**LOC107908166 (Subtilisin-like protease SBT4.15 isoform X1), Gossypium hirsutum**

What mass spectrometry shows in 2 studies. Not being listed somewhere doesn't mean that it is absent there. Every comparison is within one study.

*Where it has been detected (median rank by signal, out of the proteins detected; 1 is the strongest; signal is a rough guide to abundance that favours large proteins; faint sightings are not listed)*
- mature pollen	#170 of 4400 (1 study)
- pollen	#220 of 810 (1 study)
- pollen, binucleate microspore stage	#680 of 4500 (1 study)
- pollen, uninucleate microspore stage	#2600 of 4400 (1 study)
- pollen, tetrad stage	#2800 of 4400 (1 study)